== NAC-alpha domain-containing protein 1 (Nacad), Mus musculus ==

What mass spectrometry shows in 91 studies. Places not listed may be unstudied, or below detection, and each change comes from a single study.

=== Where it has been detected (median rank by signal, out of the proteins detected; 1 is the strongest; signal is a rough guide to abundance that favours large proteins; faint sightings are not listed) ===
• dorsal root ganglion  #670 of 7900 (3 studies, 330 to 810)
• cortical neurons (Mus musculus with West Nile virus)  #1100 of 4800 (1 study)
• MIN6 cells  #1700 of 8300 (1 study)
• midbrain  #1500 of 5100 (1 study)
• embryo head  #1800 of 7400 (1 study)
• hippocampal neurons  #1900 of 7300 (2 studies, 1300 to 2400)
• primary neurons  #2700 of 9200 (1 study)
• Neuro-2a cells  #2300 of 6900 (3 studies, 1500 to 3400)
• olfactory bulb  #1700 of 3600 (3 studies, 1000 to 3900)
• spinal cord  #2200 of 5300 (2 studies, 1400 to 3000)
• embryonic cerebral cortex  #2400 of 6200 (2 studies, 2200 to 2500)
• thalamus  #3000 of 8800 (1 study)
• gonadal adipose tissue  #2600 of 6400 (1 study)
• cultured hippocampal neurons  #2200 of 4400 (1 study)
• cortical neurons  #2600 of 5800 (6 studies, 980 to 3100)
• forebrain excitatory neurons  #2400 of 4700 (1 study)
• inhibitory forebrain neurons  #2200 of 3800 (1 study)
• hypothalamus  #3300 of 7100 (2 studies, 2200 to 4500)
• brain  #3200 of 6600 (17 studies, middle half 2300 to 3500)
• retina  #3000 of 5800 (5 studies, 1200 to 4700)
• cerebral cortex  #3300 of 6800 (5 studies, 2800 to 4000)
• thoracic aorta  #3600 of 7900 (1 study)
• neuroblastoma tumor  #3800 of 8200 (2 studies, 3200 to 4300)
• hippocampus  #3200 of 5800 (9 studies, middle half 2800 to 3700)
• astrocytes  #3300 of 6100 (1 study)
• striatum  #3700 of 7200 (4 studies, 1800 to 4600)
• prefrontal cortex  #3600 of 6200 (3 studies, 1000 to 3800)
• embryo  #3500 of 5700 (1 study)
• embryonic fibroblasts  #4300 of 8400 (2 studies, 3900 to 4700)
• cortical GFP-negative cells  #3200 of 4700 (1 study)
• forebrain  #4300 of 7600 (1 study)
• cerebellum  #3900 of 6300 (6 studies, 2100 to 4700)
• subcutaneous white adipose tissue  #4000 of 6100 (1 study)
• liver  #4000 of 5700 (3 studies, 700 to 6900)
• kidney  #7200 of 11000 (1 study)

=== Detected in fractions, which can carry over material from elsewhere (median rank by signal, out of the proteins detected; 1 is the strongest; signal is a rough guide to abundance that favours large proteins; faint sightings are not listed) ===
• cerebral cortex, cytosol  #1800 of 8200 (1 study)
• hippocampus, cytosol  #2300 of 7800 (1 study)

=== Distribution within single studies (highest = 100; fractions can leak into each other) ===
• brain 100, liver 25, kidney 22
• gonadal adipose tissue 100, brain 55, subcutaneous white adipose tissue 54, large intestine 25, down to spleen 18
• dorsal root ganglion 100, dorsal spinal cord 12, sciatic nerve 6

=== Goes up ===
• Usp30 knockout vs wild type, IL-2 maintained, in in vitro activated cytotoxic T lymphocytes from mouse, maintained in IL-2: 4.7× (n=4)

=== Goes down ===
• 4 weeks vs 1 week of age, in brain of C57BL/6J mice: 1.8× (n=9)
• NMDA-induced chemical LTD vs untreated, in primary cortical neurons cultured from E16.5 C57BL/6 mouse embryos: 1.8× (n=4)
• 4F mini-oocytes (day 21) vs in vivo fully grown oocytes, in oocyte-like cells (mini-oocytes) induced in culture from mouse embryonic stem cells vs fully grown oocytes collected from ovaries of mice: quantified only in In vivo oocytes (n=3)

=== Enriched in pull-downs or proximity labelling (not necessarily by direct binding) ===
• UV cross-linked vs non-cross-linked, R6/2 model, in RNA-bound peptides from brain cells of 12-week-old wild-type and R6/2 Huntington's disease model mice: quantified only in HD UV (n=5)
• TH-Cre;Rosa26-TurboID biotinylated-protein pull-down vs wild-type without TurboID, in streptavidin pull-downs from brainstem of adult mice: 4× (n=3)

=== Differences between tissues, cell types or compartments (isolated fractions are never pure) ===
• isolated brain endothelial cells vs full brain tissue, in Mus musculus: 3.9× lower (n=4)
• dorsal spinal cord vs dorsal root ganglia, in Mus musculus: 7.9× lower (n=6)
• kidney vs brain, in Mus musculus: 3.3× lower (n=2)
• kidney vs brain, in Mus musculus: 4.5× lower (n=2)
• liver vs brain, in Mus musculus: 2.4× lower (n=2)
• liver vs brain, in Mus musculus: 4.1× lower (n=2)

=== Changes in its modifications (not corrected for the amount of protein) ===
• S1016 phosphorylation (Q5SWP3): pilocarpine-induced status epilepticus vs mock treatment, both 4 h after, diazepam given to both, in hippocampus of adult male C57BL/6N mice: 1.4× lower (n=4)
• S1039 phosphorylation (Q5SWP3): high KCl (56 mM, 5 min) vs low KCl (5.6 mM, 5 min), in cultured hippocampal neurons from mouse embryos (DIV21): 5.7× lower (n=4)
• S1077 phosphorylation (Q5SWP3): TrkC D240A;D242A knock-in vs wild type, in cortex of 4-6 week-old mice: 1.5× higher (n=4)
• S1268 phosphorylation (Q5SWP3): 32 °C vs 37 °C, both in 350 mOsm/l medium, in quiescent primary lung fibroblasts from mice, grown to confluence in culture: 1.4× higher (n=2)